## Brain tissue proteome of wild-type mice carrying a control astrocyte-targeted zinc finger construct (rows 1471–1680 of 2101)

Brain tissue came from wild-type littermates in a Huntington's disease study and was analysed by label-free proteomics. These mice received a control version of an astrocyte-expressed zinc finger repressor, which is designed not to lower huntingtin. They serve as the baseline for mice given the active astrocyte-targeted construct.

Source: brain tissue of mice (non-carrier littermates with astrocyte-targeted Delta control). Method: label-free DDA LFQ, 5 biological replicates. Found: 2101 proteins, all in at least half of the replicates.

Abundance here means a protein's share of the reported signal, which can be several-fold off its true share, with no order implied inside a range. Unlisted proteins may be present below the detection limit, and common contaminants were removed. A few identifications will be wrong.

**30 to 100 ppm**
Abhd10 [Q6PE15]
Abracl [Q4KML4]
Acaa1a/Acaa1b [Q921H8]
Acadm [P45952]
Acan [Q61282]
Ache [P21836]
Acp1 [Q9D358]
Adprs [Q8CG72]
Adss1 [P28650]
Afdn [Q9QZQ1]
Agk [Q9ESW4]
Ahcyl2 [Q68FL4]
Akr7a2 [Q8CG76]
Aldh1b1 [Q9CZS1]
Aldh7a1 [Q9DBF1]
Aldh9a1 [Q9JLJ2]
Anxa3 [O35639]
Armc1 [Q9D7A8]
Arpin [Q9D0A3]
Arpp19 [P56212]
Asap1 [Q9QWY8]
Atad3a [Q925I1]
Atat1 [Q8K341]
Atp5mf [P56135]
Bcr [Q6PAJ1]
Begain [Q68EF6]
Bphl [Q8R164]
Brsk1 [Q5RJI5]
Btf3 [Q64152]
Bub3 [Q9WVA3]
Cacna2d2 [Q6PHS9]
Camkk1 [Q8VBY2]
Ccdc124 [Q9D8X2]
Cd82 [P40237]
Cdk5 [P49615]
Cds2 [Q99L43]
Cdv3 [Q4VAA2]
Chp1 [P61022]
Chtop [Q9CY57]
Clasp2 [Q8BRT1]
Clpp [O88696]
Clstn1 [Q9EPL2]
Clybl [Q8R4N0]
Cntnap1 [O54991]
Cops6 [O88545]
Cpsf7 [Q8BTV2]
Cyb5a [P56395]
Czib [Q8BHG2]
Dars1 [Q922B2]
Dctn6 [Q9WUB4]
Ddb1 [Q3U1J4]
Ddi2 [A2ADY9]
Ddx6 [P54823]
Decr1 [Q9CQ62]
Dgkz [Q80UP3]
Dnajb1 [Q9QYJ3]
Dnal1 [Q05A62]
Ehd1 [Q9WVK4]
Eif4a3 [Q91VC3]
Eif4e [P63073]
Eif6 [O55135]
Elavl3 [Q60900]
Fah [P35505]
Fam98b [Q80VD1]
Fbxo2 [Q80UW2]
Fdps [Q920E5]
Fkbp2 [P45878]
Flot2 [Q60634]
Fsd1 [Q7TPM6]
G3bp1 [P97855]
Ganab [Q8BHN3]
Gatd1 [Q8BFQ8]
Gdap1 [O88741]
Gdap1l1 [Q8VE33]
Git1 [Q68FF6]
Gltp [Q9JL62]
Gna11 [P21278]
Gprasp1 [Q5U4C1]
Gprin1 [Q3UNH4]
Gps1 [Q99LD4]
Grhpr [Q91Z53]
Grm3 [Q9QYS2]
Gss [P51855]
Gyg1 [Q9R062]
Hars1 [Q61035]
Hdac6 [Q9Z2V5]
Hebp1 [Q9R257]
Hexb [P20060]
Hmgb3 [O54879]
Hook3 [Q8BUK6]
Htatsf1 [Q8BGC0]
Hycc2 [Q8C729]
Kars1 [Q99MN1]
Kazn [Q69ZS8]
Kcmf1 [Q80UY2]
Khdrbs3 [Q9R226]
Kif1a [P33173]
Kpna3 [O35344]
Kras [P32883]
Lhpp [Q9D7I5]
Lingo1 [Q9D1T0]
Lrp1 [Q91ZX7]
Lrrc7 [Q80TE7]
Lyrm4 [Q8K215]
Madd [Q80U28]
Mapk15 [Q80Y86]
Mcts1 [Q9DB27]
Mecr [Q9DCS3]
Mfap1 [Q9CQU1]
Mff [Q6PCP5]
Mob4 [Q6PEB6]
Mpi [Q924M7]
Mpst [Q99J99]
Mrps15 [Q9DC71]
Mtap [Q9CQ65]
Nadk2 [Q8C5H8]
Nae1 [Q8VBW6]
Nck1 [Q99M51]
Ndufa11 [Q9D8B4]
Nectin1 [Q9JKF6]
Nid1 [P10493]
Nit2 [Q9JHW2]
Nlgn2 [Q69ZK9]
Nptx1 [Q62443]
Nucb2 [P81117]
Nudcd2 [Q9CQ48]
Nudcd3 [Q8R1N4]
Nudt5 [Q9JKX6]
Nutf2 [P61971]
Pdcd6 [P12815]
Pepd [Q11136]
Pex5l [Q8C437]
Pgd [Q9DCD0]
Pgm3 [Q9CYR6]
Plcl2 [Q8K394]
Plpbp [Q9Z2Y8]
Pls3 [Q99K51]
Ppig [A2AR02]
Ppp2r2d [Q925E7]
Ppt1 [O88531]
Psap [Q61207]
Psmd3 [P14685]
Psmd6 [Q99JI4]
Ptgr2 [Q8VDQ1]
Ptpn11 [P35235]
Pts [Q9R1Z7]
Puf60 [Q3UEB3]
Pvalb [P32848]
Rab11fip2 [G3XA57]
Rab5a [Q9CQD1]
Rab5c [P35278]
Rabgap1 [A2AWA9]
Rabggta [Q9JHK4]
Rabl6 [Q5U3K5]
Ranbp3 [Q9CT10]
Rap2b [P61226]
Rheb [Q921J2]
Rida [P52760]
Rmdn3 [Q3UJU9]
Rogdi [Q3TDK6]
Rpl10a [P53026]
Rpl11 [Q9CXW4]
Rpn1 [Q91YQ5]
Rps12 [P63323]
Rps16 [P14131]
Ruvbl2 [Q9WTM5]
Sae1 [Q9R1T2]
Scp2 [P32020]
Sec13 [Q9D1M0]
Serpina3k [P07759]
Serpinb1a [Q9D154]
Sf3a2 [Q62203]
Sf3b3 [Q921M3]
Sfxn1 [Q99JR1]
Sgta [Q8BJU0]
Sh3bgrl [Q9JJU8]
Shank1 [D3YZU1]
Shisa7 [Q8C3Q5]
Shroom2 [A2ALU4]
Sirt5 [Q8K2C6]
Slc32a1 [O35633]
Smap2 [Q7TN29]
Snap47 [Q8R570]
Snrpn/Snrpb [P63163]
Snx3 [O70492]
Snx5 [Q9D8U8]
Sod1 [P08228]
Sparcl1 [P70663]
Sptb [P15508]
Stk32c [Q8QZV4]
Stk39 [Q9Z1W9]
Syt6 [Q9R0N8]
Syt7 [Q9R0N7]
Tbc1d10b [Q8BHL3]
Thsd7a [Q69ZU6]
Timm13 [P62075]
Tln1 [P26039]
Tnc [Q80YX1]
Tns3 [Q5SSZ5]
Tppp3 [Q9CRB6]
Tprg1l [Q9DBS2]
Tsg101 [Q61187]
Tst [P52196]
Txndc5 [Q91W90]
Uso1 [Q9Z1Z0]
Vat1 [Q62465]
Vcl [Q64727]
Wdr44 [Q6NVE8]
Ythdf1 [P59326]
Znf365 [Q8BG89]